## PG 22:5_18:2

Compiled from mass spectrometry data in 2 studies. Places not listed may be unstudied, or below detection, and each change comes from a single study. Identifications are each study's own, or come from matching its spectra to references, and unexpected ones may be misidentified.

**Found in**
* liver (Mus musculus) [1 study]
* bone marrow-derived macrophages (Mus musculus) [1 study]

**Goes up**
* LPS plus IFNγ vs untreated — bone marrow-derived macrophages from mice — 3.3x (n=4)